Protein content of untreated human MDA-MB-435 melanoma cells (rows 1–404 of 2024)

MDA-MB-435 is a human cancer cell line first catalogued as breast cancer but now recognised as melanoma-derived. These untreated cells, grown in serum-containing medium, served as the control in a study of paraptosis, a form of cell death marked by large cytoplasmic vacuoles from swollen endoplasmic reticulum and mitochondria. Whole-cell proteins were separated by gel, digested and quantified by label-free mass spectrometry.

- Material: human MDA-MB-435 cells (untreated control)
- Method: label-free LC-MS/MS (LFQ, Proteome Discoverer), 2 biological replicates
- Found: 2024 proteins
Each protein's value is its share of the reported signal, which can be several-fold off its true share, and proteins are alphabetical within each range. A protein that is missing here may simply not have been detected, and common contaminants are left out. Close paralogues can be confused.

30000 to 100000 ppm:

| Symbol | Description |
| --- | --- |
| PLEC | Plectin |
| VIM | Vimentin |

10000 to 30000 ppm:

| Gene | Protein name |
| --- | --- |
| ANXA2 | Annexin A2 |
| EEF1A1 | Elongation factor 1-alpha 1 |
| H1-5 | Histone H1.5 |
| H4C1 | Histone H4 |
| HNRNPA2B1 | Heterogeneous nuclear ribonucleoproteins A2/B1 |
| HSP90AB1/HSP90AB3P | Heat shock protein HSP 90-beta |
| HSPA5 | Endoplasmic reticulum chaperone BiP |
| HSPA8 | Heat shock cognate 71 kDa protein |
| HSPD1 | 60 kDa heat shock protein, mitochondrial |
| LMNA | Prelamin-A/C |
| NCL | Nucleolin |
| NPM1 | Nucleophosmin |

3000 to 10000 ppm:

| Symbol | Protein name |
| --- | --- |
| ACTN4 | Alpha-actinin-4 |
| ALDOA | Fructose-bisphosphate aldolase A |
| ANXA1 | Annexin A1 |
| ATP1A1 | Sodium/potassium-transporting ATPase subunit alpha-1 |
| ATP5F1A | ATP synthase F(1) complex subunit alpha, mitochondrial |
| ATP5F1B | ATP synthase F(1) complex subunit beta, mitochondrial |
| CLTC | Clathrin heavy chain 1 |
| CTSD | Cathepsin D |
| DHX9 | ATP-dependent RNA helicase A |
| EEF2 | Elongation factor 2 |
| ENO1 | Alpha-enolase |
| FLNA | Filamin-A |
| GAPDH | Glyceraldehyde-3-phosphate dehydrogenase |
| GOT2 | Aspartate aminotransferase, mitochondrial |
| GSN | Gelsolin |
| H1-2 | Histone H1.2 |
| H1-4 | Histone H1.4 |
| H3C1/H3C15/H3-3A/… | Histone H3.1 |
| HLA-A | HLA class I histocompatibility antigen, A alpha chain |
| HNRNPA1 | Heterogeneous nuclear ribonucleoprotein A1 |
| HNRNPC | Heterogeneous nuclear ribonucleoproteins C1/C2 |
| HNRNPH1 | Heterogeneous nuclear ribonucleoprotein H |
| HNRNPK | Heterogeneous nuclear ribonucleoprotein K |
| HNRNPM | Heterogeneous nuclear ribonucleoprotein M |
| HNRNPU | Heterogeneous nuclear ribonucleoprotein U |
| HSP90AA1 | Heat shock protein HSP 90-alpha |
| HSP90B1 | Endoplasmin |
| HSPA9 | Stress-70 protein, mitochondrial |
| IMMT | MICOS complex subunit MIC60 |
| ITGB1 | Integrin beta-1 |
| KHSRP | Far upstream element-binding protein 2 |
| LDHA | L-lactate dehydrogenase A chain |
| LRPPRC | Leucine-rich PPR motif-containing protein, mitochondrial |
| MDH2 | Malate dehydrogenase, mitochondrial |
| MYBBP1A | Myb-binding protein 1A |
| NONO | Non-POU domain-containing octamer-binding protein |
| PDIA3 | Protein disulfide-isomerase A3 |
| PHB2 | Prohibitin-2 |
| PKM | Pyruvate kinase PKM |
| PRKDC | DNA-dependent protein kinase catalytic subunit |
| RAVER1 | Ribonucleoprotein PTB-binding 1 |
| RBMX/RBMXL1 | RNA-binding motif protein, X chromosome |
| RRBP1 | Ribosome-binding protein 1 |
| SFPQ | Splicing factor, proline- and glutamine-rich |
| SLC25A5 | ADP/ATP translocase 2 |
| SND1 | Staphylococcal nuclease domain-containing protein 1 |
| TKT | Transketolase |
| TLN1 | Talin-1 |
| TUFM | Elongation factor Tu, mitochondrial |
| VCP | Transitional endoplasmic reticulum ATPase |

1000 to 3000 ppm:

| Gene | Name |
| --- | --- |
| ACADVL | Very long-chain specific acyl-CoA dehydrogenase, mitochondrial |
| ACO2 | Aconitate hydratase, mitochondrial |
| ACTN1 | Alpha-actinin-1 |
| AHNAK | Neuroblast differentiation-associated protein AHNAK |
| ANXA5 | Annexin A5 |
| ATAD3A/ATAD3B | ATPase family AAA domain-containing protein 3A |
| BCLAF1 | Bcl-2-associated transcription factor 1 |
| CALR | Calreticulin |
| CANX | Calnexin |
| CAVIN1 | Caveolae-associated protein 1 |
| CCAR2 | Cell cycle and apoptosis regulator protein 2 |
| CCT8 | T-complex protein 1 subunit theta |
| CD44 | CD44 antigen |
| CS | Citrate synthase, mitochondrial |
| DDX17 | Probable ATP-dependent RNA helicase DDX17 |
| DDX21 | Nucleolar RNA helicase 2 |
| DDX5 | Probable ATP-dependent RNA helicase DDX5 |
| EEF1G | Elongation factor 1-gamma |
| EIF4A3 | Eukaryotic initiation factor 4A-III |
| FLNB | Filamin-B |
| H1-0 | Histone H1.0 |
| HADHA | Trifunctional enzyme subunit alpha, mitochondrial |
| HK1 | Hexokinase-1 |
| HNRNPAB | Heterogeneous nuclear ribonucleoprotein A/B |
| HNRNPD | Heterogeneous nuclear ribonucleoprotein D0 |
| HNRNPF | Heterogeneous nuclear ribonucleoprotein F |
| HNRNPL | Heterogeneous nuclear ribonucleoprotein L |
| HNRNPR | Heterogeneous nuclear ribonucleoprotein R |
| HSP90Bf | Heat shock protein 90Bf |
| HSPH1 | Heat shock protein 105 kDa |
| HYOU1 | Hypoxia up-regulated protein 1 |
| ILF3 | Interleukin enhancer-binding factor 3 |
| IQGAP1 | Ras GTPase-activating-like protein IQGAP1 |
| ITGA3 | Integrin alpha-3 |
| ITPR3 | Inositol 1,4,5-trisphosphate-gated calcium channel ITPR3 |
| LDHB | L-lactate dehydrogenase B chain |
| LMNB1 | Lamin-B1 |
| LMNB2 | Lamin-B2 |
| LONP1 | Lon protease homolog, mitochondrial |
| MATR3 | Matrin-3 |
| MCM2 | DNA replication licensing factor MCM2 |
| MCM3 | DNA replication licensing factor MCM3 |
| MCM5 | DNA replication licensing factor MCM5 |
| MCM6 | DNA replication licensing factor MCM6 |
| MCM7 | DNA replication licensing factor MCM7 |
| MKI67 | Proliferation marker protein Ki-67 |
| MMP1 | Interstitial collagenase |
| MSN | Moesin |
| MYH9 | Myosin-9 |
| MYO1C | Unconventional myosin-Ic |
| MYOF | Myoferlin |
| NNT | NAD(P) transhydrogenase, mitochondrial |
| NOLC1 | Nucleolar and coiled-body phosphoprotein 1 |
| NOP2 | 28S rRNA (cytosine(4447)-C(5))-methyltransferase |
| NOP56 | Nucleolar protein 56 |
| NUMA1 | Nuclear mitotic apparatus protein 1 |
| P4HB | Protein disulfide-isomerase |
| PARP1 | Poly [ADP-ribose] polymerase 1 |
| PCNA | Proliferating cell nuclear antigen |
| PDIA4 | Protein disulfide-isomerase A4 |
| PDIA6 | Protein disulfide-isomerase A6 |
| PGK1 | Phosphoglycerate kinase 1 |
| PHB1 | Prohibitin 1 |
| PLOD3 | Multifunctional procollagen lysine hydroxylase and glycosyltransferase LH3 |
| PRKCSH | Glucosidase 2 subunit beta |
| PRPF8 | Pre-mRNA-processing-splicing factor 8 |
| PTBP1 | Polypyrimidine tract-binding protein 1 |
| RALY | RNA-binding protein Raly |
| RPL13 | Large ribosomal subunit protein eL13 |
| RPL14 | Large ribosomal subunit protein eL14 |
| RPL3 | Large ribosomal subunit protein uL3 |
| RPL4 | Large ribosomal subunit protein uL4 |
| RPL6 | Large ribosomal subunit protein eL6 |
| RPL7A | Large ribosomal subunit protein eL8 |
| RPN1 | Dolichyl-diphosphooligosaccharide--protein glycosyltransferase subunit 1 |
| RPS2 | Small ribosomal subunit protein uS5 |
| RPS27A/UBC | Ubiquitin-ribosomal protein eS31 fusion protein |
| RPS3A | Small ribosomal subunit protein eS1 |
| RSL1D1 | Ribosomal L1 domain-containing protein 1 |
| SF3B1 | Splicing factor 3B subunit 1 |
| SF3B2 | Splicing factor 3B subunit 2 |
| SF3B3 | Splicing factor 3B subunit 3 |
| SHMT2 | Serine hydroxymethyltransferase, mitochondrial |
| SLC25A3 | Solute carrier family 25 member 3 |
| SNRNP200 | U5 small nuclear ribonucleoprotein 200 kDa helicase |
| SPTAN1 | Spectrin alpha chain, non-erythrocytic 1 |
| SPTBN1 | Spectrin beta chain, non-erythrocytic 1 |
| SRSF3 | Serine/arginine-rich splicing factor 3 |
| SRSF6 | Serine/arginine-rich splicing factor 6 |
| SSB | Lupus La protein |
| SUPT16H | FACT complex subunit SPT16 |
| TALDO1 | Transaldolase |
| TCOF1 | Treacle protein |
| TFRC | Transferrin receptor protein 1 |
| TOP1 | DNA topoisomerase 1 |
| TOP2A | DNA topoisomerase 2-alpha |
| TPR | Nucleoprotein TPR |
| TRAP1 | Heat shock protein 75 kDa, mitochondrial |
| TRIM28 | Transcription intermediary factor 1-beta |
| TUBB | Tubulin beta chain |
| TXNDC5 | Thioredoxin domain-containing protein 5 |
| UBA1 | Ubiquitin-like modifier-activating enzyme 1 |
| UQCRC1 | Cytochrome b-c1 complex subunit 1, mitochondrial |
| UQCRC2 | Cytochrome b-c1 complex subunit 2, mitochondrial |
| VCL | Vinculin |
| XRCC5 | X-ray repair cross-complementing protein 5 |
| XRCC6 | X-ray repair cross-complementing protein 6 |
| YBX1 | Y-box-binding protein 1 |
| YWHAZ | 14-3-3 protein zeta/delta |

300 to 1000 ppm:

| Symbol | Name |
| --- | --- |
| ACAT1 | Acetyl-CoA acetyltransferase, mitochondrial |
| ACIN1 | Apoptotic chromatin condensation inducer in the nucleus |
| ACTR3 | Actin-related protein 3 |
| AFG3L2 | Mitochondrial inner membrane m-AAA protease component AFG3L2 |
| AHCY | Adenosylhomocysteinase |
| AIFM1 | Apoptosis-inducing factor 1, mitochondrial |
| AK2 | Adenylate kinase 2, mitochondrial |
| ALDH18A1 | Delta-1-pyrroline-5-carboxylate synthase |
| ALDH1B1 | Aldehyde dehydrogenase X, mitochondrial |
| ANXA11 | Annexin A11 |
| ANXA4 | Annexin A4 |
| ANXA7 | Annexin A7 |
| APMAP | Adipocyte plasma membrane-associated protein |
| ARL6IP5 | PRA1 family protein 3 |
| ATP2A2 | Sarcoplasmic/endoplasmic reticulum calcium ATPase 2 |
| ATP2B1 | Plasma membrane calcium-transporting ATPase 1 |
| ATP5PO | ATP synthase peripheral stalk subunit OSCP, mitochondrial |
| B2M | Beta-2-microglobulin |
| B3KT93 | cDNA FLJ37875 fis, clone BRSSN2018771, highly similar to Poly(A)-binding protein 1 |
| BUB3 | Mitotic checkpoint protein BUB3 |
| CAVIN3 | Caveolae-associated protein 3 |
| CBX3 | Chromobox protein homolog 3 |
| CCT2 | T-complex protein 1 subunit beta |
| CCT3 | T-complex protein 1 subunit gamma |
| CCT4 | T-complex protein 1 subunit delta |
| CCT5 | T-complex protein 1 subunit epsilon |
| CCT7 | T-complex protein 1 subunit eta |
| CD109 | CD109 antigen |
| CD151 | CD151 antigen |
| CD9 | CD9 antigen |
| CDC37 | Hsp90 co-chaperone Cdc37 |
| CDC5L | Cell division cycle 5-like protein |
| CFL1 | Cofilin-1 |
| CHCHD3 | MICOS complex subunit MIC19 |
| CHD4 | Chromodomain-helicase-DNA-binding protein 4 |
| CKAP4 | Cytoskeleton-associated protein 4 |
| CLCC1 | Chloride channel CLIC-like protein 1 |
| COPB2 | Coatomer subunit beta' |
| CPT1A | Carnitine O-palmitoyltransferase 1, liver isoform |
| CSE1L | Exportin-2 |
| CSPG4 | Chondroitin sulfate proteoglycan 4 |
| CTNNA1 | Catenin alpha-1 |
| CTSZ | Cathepsin Z |
| DDB1 | DNA damage-binding protein 1 |
| DDOST | Dolichyl-diphosphooligosaccharide--protein glycosyltransferase 48 kDa subunit |
| DDX18 | ATP-dependent RNA helicase DDX18 |
| DDX27 | Probable ATP-dependent RNA helicase DDX27 |
| DDX39B | Spliceosome RNA helicase DDX39B |
| DDX42 | ATP-dependent RNA helicase DDX42 |
| DDX46 | Probable ATP-dependent RNA helicase DDX46 |
| DDX54 | ATP-dependent RNA helicase DDX54 |
| DHX15 | ATP-dependent RNA helicase DHX15 |
| DHX30 | ATP-dependent RNA helicase DHX30 |
| DIDO1 | Death-inducer obliterator 1 |
| DLD | Dihydrolipoyl dehydrogenase, mitochondrial |
| DLST | Dihydrolipoyllysine-residue succinyltransferase component of 2-oxoglutarate dehydrogenase complex, mitochondrial |
| DNMT1 | DNA (cytosine-5)-methyltransferase 1 |
| EEF1D | Elongation factor 1-delta |
| EFTUD2 | 116 kDa U5 small nuclear ribonucleoprotein component |
| EIF2S3/EIF2S3B | Eukaryotic translation initiation factor 2 subunit 3 |
| EIF3A | Eukaryotic translation initiation factor 3 subunit A |
| EIF3C | Eukaryotic translation initiation factor 3 subunit C |
| EIF4A1 | Eukaryotic initiation factor 4A-I |
| EIF5A/EIF5AL1/EIF5A2 | Eukaryotic translation initiation factor 5A-1 |
| ELAVL1 | ELAV-like protein 1 |
| ELOVL1 | Very long chain fatty acid elongase 1 |
| EPB41L2 | Band 4.1-like protein 2 |
| EPRS1 | Bifunctional glutamate/proline--tRNA ligase |
| ERH | Enhancer of rudimentary homolog |
| ETFB | Electron transfer flavoprotein subunit beta |
| EZR | Ezrin |
| FASN | Fatty acid synthase |
| FBL | rRNA 2'-O-methyltransferase fibrillarin |
| FH | Fumarate hydratase, mitochondrial |
| FTSJ3 | pre-rRNA 2'-O-ribose RNA methyltransferase FTSJ3 |
| FUS | RNA-binding protein FUS |
| GFM1 | Elongation factor G, mitochondrial |
| GLUD1 | Glutamate dehydrogenase 1, mitochondrial |
| GNAS | Guanine nucleotide-binding protein G(s) subunit alpha isoforms short |
| GNB1 | Guanine nucleotide-binding protein G(I)/G(S)/G(T) subunit beta-1 |
| GPD2 | Glycerol-3-phosphate dehydrogenase, mitochondrial |
| GPI | Glucose-6-phosphate isomerase |
| GTPBP4 | GTP-binding protein 4 |
| HADHB | Trifunctional enzyme subunit beta, mitochondrial |
| HCFC1 | Host cell factor 1 |
| HDAC2 | Histone deacetylase 2 |
| HLA-DRB1 | HLA class II histocompatibility antigen, DRB1 beta chain |
| HM13 | Signal peptide peptidase |
| HNRNPA0 | Heterogeneous nuclear ribonucleoprotein A0 |
| HNRNPH3 | Heterogeneous nuclear ribonucleoprotein H3 |
| HNRNPUL1 | Heterogeneous nuclear ribonucleoprotein U-like protein 1 |
| HNRNPUL2 | Heterogeneous nuclear ribonucleoprotein U-like protein 2 |
| HSPA4 | Heat shock 70 kDa protein 4 |
| HSPB1 | Heat shock protein beta-1 |
| HSPE1 | 10 kDa heat shock protein, mitochondrial |
| IARS2 | Isoleucine--tRNA ligase, mitochondrial |
| IDH3A | Isocitrate dehydrogenase [NAD] subunit alpha, mitochondrial |
| IDH3B | Isocitrate dehydrogenase [NAD] subunit beta, mitochondrial |
| IFI16 | Gamma-interferon-inducible protein 16 |
| IGF2R | Cation-independent mannose-6-phosphate receptor |
| ILF2 | Interleukin enhancer-binding factor 2 |
| ITGA2 | Integrin alpha-2 |
| ITGA5 | Integrin alpha-5 |
| ITGA6 | Integrin alpha-6 |
| KANK2 | KN motif and ankyrin repeat domain-containing protein 2 |
| KHDRBS1 | KH domain-containing, RNA-binding, signal transduction-associated protein 1 |
| KIF5B | Kinesin-1 heavy chain |
| KPNB1 | Importin subunit beta-1 |
| KRT18 | Keratin, type I cytoskeletal 18 |
| LAMP1 | Lysosome-associated membrane glycoprotein 1 |
| LCP1 | Plastin-2 |
| LETM1 | Mitochondrial proton/calcium exchanger protein |
| LGALS1 | Galectin-1 |
| LGALS3BP | Galectin-3-binding protein |
| LMF2 | Lipase maturation factor 2 |
| LPCAT2 | Lysophosphatidylcholine acyltransferase 2 |
| LRRC59 | Leucine-rich repeat-containing protein 59 |
| LYAR | Cell growth-regulating nucleolar protein |
| M6PR | Cation-dependent mannose-6-phosphate receptor |
| MACROH2A1 | Core histone macro-H2A.1 |
| MAP4 | Microtubule-associated protein 4 |
| MCAM | Cell surface glycoprotein MUC18 |
| MCM4 | DNA replication licensing factor MCM4 |
| MTDH | Protein LYRIC |
| MYL6 | Myosin light polypeptide 6 |
| NAT10 | RNA cytidine acetyltransferase |
| NCEH1 | Neutral cholesterol ester hydrolase 1 |
| NDUFS1 | NADH-ubiquinone oxidoreductase 75 kDa subunit, mitochondrial |
| NOC2L | Nucleolar complex protein 2 homolog |
| NOP58 | Nucleolar protein 58 |
| NSUN2 | RNA cytosine C(5)-methyltransferase NSUN2 |
| NUP214 | Nuclear pore complex protein Nup214 |
| NUP93 | Nuclear pore complex protein Nup93 |
| OAT | Ornithine aminotransferase, mitochondrial |
| OGDH | 2-oxoglutarate dehydrogenase complex component E1 |
| OPA1 | Dynamin-like GTPase OPA1, mitochondrial |
| PA2G4 | Proliferation-associated protein 2G4 |
| PCBP1 | Poly(rC)-binding protein 1 |
| PDCD11 | Protein RRP5 homolog |
| PDHA1 | Pyruvate dehydrogenase E1 component subunit alpha, somatic form, mitochondrial |
| PDHB | Pyruvate dehydrogenase E1 component subunit beta, mitochondrial |
| PES1 | Pescadillo homolog |
| PFKP | ATP-dependent 6-phosphofructokinase, platelet type |
| PLOD1 | Procollagen-lysine,2-oxoglutarate 5-dioxygenase 1 |
| PLP2 | Proteolipid protein 2 |
| PMPCB | Mitochondrial-processing peptidase subunit beta |
| PNPT1 | Polyribonucleotide nucleotidyltransferase 1, mitochondrial |
| POLDIP3 | Polymerase delta-interacting protein 3 |
| PPIA | Peptidyl-prolyl cis-trans isomerase A |
| PRNP | Major prion protein |
| PRPF19 | Pre-mRNA-processing factor 19 |
| PRPF40A | Pre-mRNA-processing factor 40 homolog A |
| PRPF6 | Pre-mRNA-processing factor 6 |
| PSIP1 | PC4 and SFRS1-interacting protein |
| PSMC2 | 26S proteasome regulatory subunit 7 |
| PSMC5 | 26S proteasome regulatory subunit 8 |
| PSMD1 | 26S proteasome non-ATPase regulatory subunit 1 |
| PSMD11 | 26S proteasome non-ATPase regulatory subunit 11 |
| PSMD13 | 26S proteasome non-ATPase regulatory subunit 13 |
| PSMD2 | 26S proteasome non-ATPase regulatory subunit 2 |
| RACK1 | Small ribosomal subunit protein RACK1 |
| RANBP2 | E3 SUMO-protein ligase RanBP2 |
| RBBP4 | Histone-binding protein RBBP4 |
| RBM14 | RNA-binding protein 14 |
| RBM3 | RNA-binding protein 3 |
| RPL12 | Large ribosomal subunit protein uL11 |
| RPL19 | Large ribosomal subunit protein eL19 |
| RPL29 | Large ribosomal subunit protein eL29 |
| RPL34 | Large ribosomal subunit protein eL34 |
| RPL5 | Large ribosomal subunit protein uL18 |
| RPL7 | Large ribosomal subunit protein uL30 |
| RPL8 | Large ribosomal subunit protein uL2 |
| RPLP0/RPLP0P6 | Large ribosomal subunit protein uL10 |
| RPS11 | Small ribosomal subunit protein uS17 |
| RPS14 | Small ribosomal subunit protein uS11 |
| RPS23 | Small ribosomal subunit protein uS12 |
| RPS25 | Small ribosomal subunit protein eS25 |
| RPS26/RPS26P11 | Small ribosomal subunit protein eS26 |
| RPS3 | Small ribosomal subunit protein uS3 |
| RPS4X/RPS4Y2 | Small ribosomal subunit protein eS4, X isoform |
| RPS6 | Small ribosomal subunit protein eS6 |
| RPS8 | Small ribosomal subunit protein eS8 |
| RPS9 | Small ribosomal subunit protein uS4 |
| RPSA | Small ribosomal subunit protein uS2 |
| RRP12 | RRP12-like protein |
| RTN4 | Reticulon-4 |
| RUVBL1 | RuvB-like 1 |
| RUVBL2 | RuvB-like 2 |
| S100A6 | Protein S100-A6 |
| SART1 | U4/U6.U5 tri-snRNP-associated protein 1 |
| SERBP1 | SERPINE1 mRNA-binding protein 1 |
| SERPINH1 | Serpin H1 |
| SF1 | Splicing factor 1 |
| SF3A1 | Splicing factor 3A subunit 1 |
| SLC25A11 | Mitochondrial 2-oxoglutarate/malate carrier protein |
| SMARCA5 | SWI/SNF-related matrix-associated actin-dependent regulator of chromatin subfamily A member 5 |
| SMC1A | Structural maintenance of chromosomes protein 1A |
| SMC3 | Structural maintenance of chromosomes protein 3 |
| SNRNP70 | U1 small nuclear ribonucleoprotein 70 kDa |
| SNRPA | U1 small nuclear ribonucleoprotein A |
| SQOR | Sulfide:quinone oxidoreductase, mitochondrial |
| SRRM2 | Serine/arginine repetitive matrix protein 2 |
| SRRT | Serrate RNA effector molecule homolog |
| SRSF1 | Serine/arginine-rich splicing factor 1 |
| SRSF7 | Serine/arginine-rich splicing factor 7 |
| SSRP1 | FACT complex subunit SSRP1 |
| STOML2 | Stomatin-like protein 2, mitochondrial |
| STT3A | Dolichyl-diphosphooligosaccharide--protein glycosyltransferase subunit STT3A |
| SUCLG2 | Succinate--CoA ligase [GDP-forming] subunit beta, mitochondrial |
| SYNM | Synemin |
| TARDBP | TAR DNA-binding protein 43 |
| TCP1 | T-complex protein 1 subunit alpha |
| TGOLN2 | Trans-Golgi network integral membrane protein 2 |
| THRAP3 | Thyroid hormone receptor-associated protein 3 |
| TMEM109 | Voltage-gated monoatomic cation channel TMEM109 |
| TOMM70 | Mitochondrial import receptor subunit TOM70 |
| TPI1 | Triosephosphate isomerase |
| TPM3 | Tropomyosin alpha-3 chain |
| TRA2B | Transformer-2 protein homolog beta |
| TRIP12 | E3 ubiquitin-protein ligase TRIP12 |
| TRPV2 | Transient receptor potential cation channel subfamily V member 2 |
| UGGT1 | UDP-glucose:glycoprotein glucosyltransferase 1 |
| VARS1 | Valine--tRNA ligase |
| VDAC1 | Non-selective voltage-gated ion channel VDAC1 |
| VDAC2 | Non-selective voltage-gated ion channel VDAC2 |
| WDR1 | WD repeat-containing protein 1 |
| XRN2 | 5'-3' exoribonuclease 2 |
| YWHAB | 14-3-3 protein beta/alpha |
| YWHAE | 14-3-3 protein epsilon |
| YWHAQ | 14-3-3 protein theta |
| ZFR | Zinc finger RNA-binding protein |

Vimentin and plectin lead the list, consistent with the mesenchymal-like character of this line, followed by lamin A/C, annexins, RNA-binding hnRNPs, chaperones and histones typical of a whole-cell extract. Values are each protein's share of the total measured signal, not absolute amounts.